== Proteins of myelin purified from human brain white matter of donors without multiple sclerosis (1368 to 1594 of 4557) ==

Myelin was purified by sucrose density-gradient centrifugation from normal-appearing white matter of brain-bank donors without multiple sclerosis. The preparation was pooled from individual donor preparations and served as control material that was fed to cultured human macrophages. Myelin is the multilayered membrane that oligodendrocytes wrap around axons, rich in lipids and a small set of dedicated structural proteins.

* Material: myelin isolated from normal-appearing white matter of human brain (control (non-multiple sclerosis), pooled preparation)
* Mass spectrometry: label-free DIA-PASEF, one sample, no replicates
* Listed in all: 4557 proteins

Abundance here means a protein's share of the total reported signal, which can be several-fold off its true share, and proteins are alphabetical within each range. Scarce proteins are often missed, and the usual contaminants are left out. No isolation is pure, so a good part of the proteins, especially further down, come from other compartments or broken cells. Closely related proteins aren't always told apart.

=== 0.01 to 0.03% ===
gene,accession,name,usual location
ABHD11,Q8NFV4,sn-1-specific diacylglycerol lipase ABHD11,mitochondrion
ABHD5,Q8WTS1,1-acylglycerol-3-phosphate O-acyltransferase ABHD5,cytoplasm and lipid droplet
ACSL1,P33121,Long-chain-fatty-acid--CoA ligase 1,mitochondrion and peroxisome
ACTR10,Q9NZ32,Actin-related protein 10,cytoplasm and cytoskeleton
ACYP2,P14621,Acylphosphatase-2,
ADO,Q96SZ5,2-aminoethanethiol dioxygenase,
AHSA1,O95433,Activator of 90 kDa heat shock protein ATPase homolog 1,cytoplasm and cytosol
AK1,P00568,Adenylate kinase isoenzyme 1,cytoplasm
ANKMY2,Q8IV38,Ankyrin repeat and MYND domain-containing protein 2,cell projection and cilium
AP1M1,Q9BXS5,AP-1 complex subunit mu-1,Golgi and cytoplasmic vesicle
ARFGEF2,Q9Y6D5,Brefeldin A-inhibited guanine nucleotide-exchange protein 2,cytoplasm and membrane
ATG4B,Q9Y4P1,Cysteine protease ATG4B,cytoplasm and cytosol
BANF1,O75531,Barrier-to-autointegration factor,nucleus and chromosome
BCS1L,Q9Y276,Mitochondrial chaperone BCS1,mitochondrion
BECN1,Q14457,Beclin-1,cytoplasm and Golgi
BRK1,Q8WUW1,Protein BRICK1,cytoplasm and cytoskeleton
C2CD2L,O14523,Phospholipid transfer protein C2CD2L,endoplasmic reticulum and cell membrane
CAD,P27708,Multifunctional protein CAD,cytoplasm and nucleus
CALU,O43852,Calumenin,endoplasmic reticulum and Golgi
CAPZB,P47756,F-actin-capping protein subunit beta,cytoplasm and cytoskeleton
CDS1,Q92903,Phosphatidate cytidylyltransferase 1,endoplasmic reticulum
CHCHD3,Q9NX63,MICOS complex subunit MIC19,mitochondrion and cytoplasm
CIAO1,O76071,Probable cytosolic iron-sulfur protein assembly protein CIAO1,cytoplasm
CLMN,Q96JQ2,Calmin,membrane
CLVS2,Q5SYC1,Clavesin-2,Golgi and cytoplasmic vesicle
CNDP1,Q96KN2,Beta-Ala-His dipeptidase,secreted
COMMD1,Q8N668,COMM domain-containing protein 1,nucleus and cytoplasm
COPA,P53621,Coatomer subunit alpha,cytoplasm and Golgi
COQ10B,Q9H8M1,"Coenzyme Q-binding protein COQ10 homolog B, mitochondrial",mitochondrion
CORO7,P57737,Coronin-7,Golgi and cytoplasmic vesicle
COX5A,P20674,"Cytochrome c oxidase subunit 5A, mitochondrial",mitochondrion
CSNK1G2,P78368,Casein kinase I isoform gamma-2,cytoplasm and cell cortex
CSNK2A2,P19784,Casein kinase II subunit alpha',nucleus and cytoplasm
CTNNA2,P26232,Catenin alpha-2,cell membrane and cytoplasm
CTNND1,O60716,Catenin delta-1,cell junction and adherens junction
CYBC1,Q9BQA9,Cytochrome b-245 chaperone 1,endoplasmic reticulum
CYRIA,Q9H0Q0,CYFIP-related Rac1 interactor A,membrane
CYTH1,Q15438,Cytohesin-1,cell membrane and cytoplasm
DCTN4,Q9UJW0,Dynactin subunit 4,cytoplasm and cytoskeleton
DDOST,P39656,Dolichyl-diphosphooligosaccharide--protein glycosyltransferase 48 kDa subunit,endoplasmic reticulum
DDT,P30046,D-dopachrome decarboxylase,cytoplasm
DDX1,Q92499,ATP-dependent RNA helicase DDX1,nucleus and cytoplasm
DDX39B,Q13838,Spliceosome RNA helicase DDX39B,nucleus and cytoplasm
DEPTOR,Q8TB45,DEP domain-containing mTOR-interacting protein,lysosome
DIP2B,Q9P265,Disco-interacting protein 2 homolog B,cell projection and dendrite
DNAJB11,Q9UBS4,DnaJ homolog subfamily B member 11,endoplasmic reticulum
DOCK4,Q8N1I0,Dedicator of cytokinesis protein 4,cell membrane and cell projection
DOCK9,Q9BZ29,Dedicator of cytokinesis protein 9,endomembrane system
DPP10,Q8N608,Inactive dipeptidyl peptidase 10,cell membrane
DPYSL4,O14531,Dihydropyrimidinase-related protein 4,cytoplasm
DYNC1I1,O14576,Cytoplasmic dynein 1 intermediate chain 1,cytoplasm and chromosome
EIF3B,P55884,Eukaryotic translation initiation factor 3 subunit B,cytoplasm and stress granule
EIF4E,P06730,Eukaryotic translation initiation factor 4E,cytoplasm and p-body
ELAVL3,Q14576,ELAV-like protein 3,
ELOC,Q15369,Elongin-C,nucleus
EMC1,Q8N766,ER membrane protein complex subunit 1,endoplasmic reticulum
EPN2,O95208,Epsin-2,cytoplasm and cytoplasmic vesicle
ERP44,Q9BS26,Endoplasmic reticulum resident protein 44,endoplasmic reticulum
EXOC6,Q8TAG9,Exocyst complex component 6,cytoplasm and perinuclear region
EXOC7,Q9UPT5,Exocyst complex component 7,cytoplasm and cytosol
FA2H,Q7L5A8,Fatty acid 2-hydroxylase,endoplasmic reticulum and microsome membrane
FABP5,Q01469,Fatty acid-binding protein 5,cytoplasm and nucleus
FAHD2A,Q96GK7,"Oxaloacetate tautomerase FAHD2A, mitochondrial",mitochondrion
FAM98A,Q8NCA5,Protein FAM98A,
FCHO1,O14526,F-BAR domain only protein 1,membrane and clathrin-coated pit
FKBP3,Q00688,Peptidyl-prolyl cis-trans isomerase FKBP3,nucleus
FN3KRP,Q9HA64,Ketosamine-3-kinase,
FSD1L,Q9BXM9,FSD1-like protein,
GAMT,Q14353,Guanidinoacetate N-methyltransferase,
GGT7,Q9UJ14,Glutathione hydrolase 7,membrane
GK,P32189,Glycerol kinase,mitochondrion and nucleus
GNAI3,P08754,Guanine nucleotide-binding protein G(i) subunit alpha-3,cytoplasm and cell membrane
GNG3,P63215,Guanine nucleotide-binding protein G(I)/G(S)/G(O) subunit gamma-3,cell membrane
GNG5,P63218,Guanine nucleotide-binding protein G(I)/G(S)/G(O) subunit gamma-5,cell membrane
GRM3,Q14832,Metabotropic glutamate receptor 3,cell membrane
GSS,P48637,Glutathione synthetase,
GSTM4,Q03013,Glutathione S-transferase Mu 4,cytoplasm
H1-0,P07305,Histone H1.0,nucleus and chromosome
HIBADH,P31937,"3-hydroxyisobutyrate dehydrogenase, mitochondrial",mitochondrion
HPCAL1,P37235,Hippocalcin-like protein 1,membrane
HSP90AB4P,Q58FF6,Putative heat shock protein HSP 90-beta 4,cytoplasm
HSPE1,P61604,"10 kDa heat shock protein, mitochondrial",mitochondrion
HTRA1,Q92743,Serine protease HTRA1,cell membrane and secreted
IGLC2/IGLC3,P0DOY2,Immunoglobulin lambda constant 2,secreted and cell membrane
ITGAV,P06756,Integrin alpha-V,cell membrane and cell junction
KYAT3,Q6YP21,Kynurenine--oxoglutarate transaminase 3,
LARP6,Q9BRS8,La-related protein 6,cytoplasm and nucleus
LASP1,Q14847,LIM and SH3 domain protein 1,cytoplasm and cell cortex
LGI4,Q8N135,Leucine-rich repeat LGI family member 4,secreted
LMBRD1,Q9NUN5,Lysosomal cobalamin transport escort protein LMBD1,endoplasmic reticulum and lysosome
LNPK,Q9C0E8,Endoplasmic reticulum junction formation protein lunapark,endoplasmic reticulum
LRCH1,Q9Y2L9,Leucine-rich repeat and calponin homology domain-containing protein 1,cytoplasm
LSS,P48449,Lanosterol synthase,endoplasmic reticulum
MAP2K7,O14733,Dual specificity mitogen-activated protein kinase kinase 7,nucleus and cytoplasm
MAP6D1,Q9H9H5,MAP6 domain-containing protein 1,Golgi and cytoplasm
MCAM,P43121,Cell surface glycoprotein MUC18,membrane
MCU,Q8NE86,"Calcium uniporter protein, mitochondrial",mitochondrion
MICU3,Q86XE3,"Calcium uptake protein 3, mitochondrial",mitochondrion
MMAB,Q96EY8,Corrinoid adenosyltransferase MMAB,mitochondrion
MOGS,Q13724,Mannosyl-oligosaccharide glucosidase,endoplasmic reticulum
MSMO1,Q15800,Methylsterol monooxygenase 1,endoplasmic reticulum
MSRA,Q9UJ68,Mitochondrial peptide methionine sulfoxide reductase,mitochondrion and cytoplasm
MT-CYB,P00156,Cytochrome b,mitochondrion
MTOR,P42345,Serine/threonine-protein kinase mTOR,lysosome and endoplasmic reticulum
MYL12B/MYL12A,O14950,Myosin regulatory light chain 12B,
MYO9B,Q13459,Unconventional myosin-IXb,cytoplasm and cell cortex
NDUFA2,O43678,NADH dehydrogenase [ubiquinone] 1 alpha subcomplex subunit 2,mitochondrion
NDUFS6,O75380,"NADH dehydrogenase [ubiquinone] iron-sulfur protein 6, mitochondrial",mitochondrion
NFS1,Q9Y697,Cysteine desulfurase,mitochondrion and cytoplasm
NIF3L1,Q9GZT8,NIF3-like protein 1,cytoplasm and nucleus
NIPAL4,Q0D2K0,Magnesium transporter NIPA4,cell membrane
NPTN,Q9Y639,Neuroplastin,cell membrane and postsynaptic density
NUP93,Q8N1F7,Nuclear pore complex protein Nup93,nucleus and nuclear pore complex
OSBPL1A,Q9BXW6,Oxysterol-binding protein-related protein 1,late endosome
PAICS,P22234,Bifunctional phosphoribosylaminoimidazole carboxylase/phosphoribosylaminoimidazole succinocarboxamide synthetase,
PAK1,Q13153,Serine/threonine-protein kinase PAK 1,cytoplasm and cell junction
PALM2AKAP2,Q9Y2D5,PALM2-AKAP2 fusion protein,apical cell membrane
PARP4,Q9UKK3,Protein mono-ADP-ribosyltransferase PARP4,cytoplasm and nucleus
PCCA,P05165,"Propionyl-CoA carboxylase alpha chain, mitochondrial",mitochondrion
PDE4B,Q07343,"3',5'-cyclic-AMP phosphodiesterase 4B",cytoplasm and cell membrane
PDK3,Q15120,"[Pyruvate dehydrogenase (acetyl-transferring)] kinase isozyme 3, mitochondrial",mitochondrion
PGBD5,Q8N414,PiggyBac transposable element-derived protein 5,nucleus
PHYHIP,Q92561,Phytanoyl-CoA hydroxylase-interacting protein,
PIGO,Q8TEQ8,"GPI ethanolamine phosphate transferase 3, catalytic subunit",endoplasmic reticulum
PITPNB,P48739,Phosphatidylinositol transfer protein beta isoform,Golgi and endoplasmic reticulum
PLEKHA6,Q9Y2H5,Pleckstrin homology domain-containing family A member 6,
PLPBP,O94903,Pyridoxal phosphate homeostasis protein,
PLXNA1,Q9UIW2,Plexin-A1,cell membrane
POR,P16435,NADPH--cytochrome P450 reductase,endoplasmic reticulum
PPP2CA,P67775,Serine/threonine-protein phosphatase 2A catalytic subunit alpha isoform,cytoplasm and nucleus
PPP3R1,P63098,Calcineurin subunit B type 1,cytoplasm and cytosol
PREP,P48147,Prolyl endopeptidase,cytoplasm
PRUNE2,Q8WUY3,Protein prune homolog 2,cytoplasm
PSAP,P07602,Prosaposin,lysosome and secreted
PSD3,Q9NYI0,PH and SEC7 domain-containing protein 3,cell membrane and cell projection
PSMC6,P62333,26S proteasome regulatory subunit 10B,cytoplasm and nucleus
PSMD2,Q13200,26S proteasome non-ATPase regulatory subunit 2,
PSMD8,P48556,26S proteasome non-ATPase regulatory subunit 8,
PTGR1,Q14914,Prostaglandin reductase 1,cytoplasm
PTPRE,P23469,Receptor-type tyrosine-protein phosphatase epsilon,cell membrane and cytoplasm
RAB3GAP2,Q9H2M9,Rab3 GTPase-activating protein non-catalytic subunit,cytoplasm and endoplasmic reticulum
RABEP1,Q15276,Rab GTPase-binding effector protein 1,cytoplasm and early endosome
RABGAP1,Q9Y3P9,Rab GTPase-activating protein 1,cytoplasm and cytosol
RABGAP1L,Q5R372,Rab GTPase-activating protein 1-like,cytoplasmic vesicle and early endosome
RASA3,Q14644,Ras GTPase-activating protein 3,cell membrane
RASSF2,P50749,Ras association domain-containing protein 2,nucleus and cytoplasm
RCAN1,P53805,Calcipressin-1,
RELL1,Q8IUW5,RELT-like protein 1,cell membrane
RER1,O15258,Protein RER1,Golgi
RMND1,Q9NWS8,Required for meiotic nuclear division protein 1 homolog,mitochondrion
RNF13,O43567,E3 ubiquitin-protein ligase RNF13,endoplasmic reticulum and late endosome membrane
RPA3,P35244,Replication protein A 14 kDa subunit,nucleus
RPL23A,P62750,Large ribosomal subunit protein uL23,cytoplasm and nucleus
RPL30,P62888,Large ribosomal subunit protein eL30,cytoplasm
RPS14,P62263,Small ribosomal subunit protein uS11,cytoplasm and nucleus
RPS15A,P62244,Small ribosomal subunit protein uS8,cytoplasm and nucleus
RRAS,P10301,Ras-related protein R-Ras,cell membrane
SARM1,Q6SZW1,NAD(+) hydrolase SARM1,cytoplasm and cell projection
SCN2A,Q99250,Sodium channel protein type 2 subunit alpha,cell membrane
SCRIB,Q14160,Protein scribble homolog,cell membrane and cell junction
SEC11C,Q9BY50,Signal peptidase complex catalytic subunit SEC11C,endoplasmic reticulum
SEC13,P55735,Protein SEC13 homolog,cytoplasmic vesicle and copii-coated vesicle membrane
SELENOW,P63302,Selenoprotein W,cytoplasm
SEPTIN11,Q9NVA2,Septin-11,cytoplasm and cytoskeleton
SERPINF1,P36955,Pigment epithelium-derived factor,secreted and melanosome
SF3B6,Q9Y3B4,Splicing factor 3B subunit 6,nucleus
SGK3,Q96BR1,Serine/threonine-protein kinase Sgk3,cytoplasmic vesicle and early endosome
SGTA,O43765,Small glutamine-rich tetratricopeptide repeat-containing protein alpha,cytoplasm and nucleus
SH3BP4,Q9P0V3,SH3 domain-binding protein 4,membrane and clathrin-coated pit
SKIC3,Q6PGP7,Superkiller complex protein 3,cytoplasm and nucleus
SLC25A1,P53007,"Tricarboxylate transport protein, mitochondrial",mitochondrion
SLCO1A2,P46721,Solute carrier organic anion transporter family member 1A2,cell membrane and basal cell membrane
SNRPF,P62306,Small nuclear ribonucleoprotein F,cytoplasm and cytosol
SNTA1,Q13424,Alpha-1-syntrophin,cell membrane and sarcolemma
SNX6,Q9UNH7,Sorting nexin-6,early endosome and early endosome membrane
SPG7,Q9UQ90,Mitochondrial inner membrane m-AAA protease component paraplegin,mitochondrion
SPOCK2,Q92563,Testican-2,secreted and extracellular space
SPTBN2,O15020,"Spectrin beta chain, non-erythrocytic 2",cytoplasm and cytoskeleton
SPTLC1,O15269,Serine palmitoyltransferase 1,endoplasmic reticulum
SPTLC2,O15270,Serine palmitoyltransferase 2,endoplasmic reticulum
STAT3,P40763,Signal transducer and activator of transcription 3,cytoplasm and nucleus
STUB1,Q9UNE7,E3 ubiquitin-protein ligase CHIP,cytoplasm and nucleus
SWAP70,Q9UH65,Switch-associated protein 70,cytoplasm and cell membrane
SYN3,O14994,Synapsin-3,cytoplasmic vesicle and secretory vesicle
SYNJ1,O43426,Synaptojanin-1,cytoplasm and perinuclear region
TBC1D9B,Q66K14,TBC1 domain family member 9B,membrane
THNSL1,Q8IYQ7,Threonine synthase-like 1,
TIMM50,Q3ZCQ8,Mitochondrial import inner membrane translocase subunit TIM50,mitochondrion and nucleus
TMC6,Q7Z403,Transmembrane channel-like protein 6,endoplasmic reticulum and Golgi
TMCO1,Q9UM00,Calcium load-activated calcium channel,endoplasmic reticulum and Golgi
TMED4,Q7Z7H5,Transmembrane emp24 domain-containing protein 4,endoplasmic reticulum
TMED5,Q9Y3A6,Transmembrane emp24 domain-containing protein 5,endoplasmic reticulum and Golgi
TMEM126A,Q9H061,Transmembrane protein 126A,mitochondrion
TMEM33,P57088,Transmembrane protein 33,endoplasmic reticulum and melanosome
TNPO3,Q9Y5L0,Transportin-3,nucleus and cytoplasm
TPT1,P13693,Translationally-controlled tumor protein,cytoplasm
TRAF3,Q13114,TNF receptor-associated factor 3,cytoplasm and endosome
TRAFD1,O14545,TRAF-type zinc finger domain-containing protein 1,
TRAPPC4,Q9Y296,Trafficking protein particle complex subunit 4,postsynaptic cell membrane and Golgi
TRAPPC9,Q96Q05,Trafficking protein particle complex subunit 9,Golgi and endoplasmic reticulum
TTN,Q8WZ42,Titin,cytoplasm and nucleus
TXNL1,O43396,Thioredoxin-like protein 1,cytoplasm and nucleus
UBA5,Q9GZZ9,Ubiquitin-like modifier-activating enzyme 5,cytoplasm and nucleus
UBE2V2,Q15819,Ubiquitin-conjugating enzyme E2 variant 2,
UBE4A,Q14139,Ubiquitin conjugation factor E4 A,cytoplasm
UBR1,Q8IWV7,E3 ubiquitin-protein ligase UBR1,cytoplasm and cytosol
UCHL5,Q9Y5K5,Ubiquitin carboxyl-terminal hydrolase isozyme L5,cytoplasm and nucleus
UMPS,P11172,Uridine 5'-monophosphate synthase,
UNC13A,Q9UPW8,Protein unc-13 homolog A,cytoplasm and cell membrane
USP31,Q70CQ4,Ubiquitin carboxyl-terminal hydrolase 31,
USP54,Q70EL1,Ubiquitin carboxyl-terminal hydrolase 54,
VPS16,Q9H269,Vacuolar protein sorting-associated protein 16 homolog,late endosome membrane and lysosome
VPS26C,O14972,Vacuolar protein sorting-associated protein 26C,endosome
VPS45,Q9NRW7,Vacuolar protein sorting-associated protein 45,Golgi and endosome membrane
WDFY3,Q8IZQ1,WD repeat and FYVE domain-containing protein 3,nucleus and cytoplasm
WDR7,Q9Y4E6,WD repeat-containing protein 7,
YARS2,Q9Y2Z4,"Tyrosine--tRNA ligase, mitochondrial",mitochondrion

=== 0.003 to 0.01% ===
gene,accession,protein,usual location
ACAA1,P09110,"3-ketoacyl-CoA thiolase, peroxisomal",peroxisome
CPNE3,O75131,Copine-3,nucleus and cytoplasm
EIF2S1,P05198,Eukaryotic translation initiation factor 2 subunit 1,cytoplasm and stress granule
ITM2C,Q9NQX7,Integral membrane protein 2C,lysosome and cell membrane
NUDCD2,Q8WVJ2,NudC domain-containing protein 2,chromosome and centromere
PDXP,Q96GD0,Chronophin,cytoplasm and cytosol
PEX3,P56589,Peroxisomal biogenesis factor 3,peroxisome
PPM1H,Q9ULR3,Protein phosphatase 1H,nucleus and cytoplasm
RPL3,P39023,Large ribosomal subunit protein uL3,nucleus and nucleolus
TRAPPC6B,Q86SZ2,Trafficking protein particle complex subunit 6B,Golgi and endoplasmic reticulum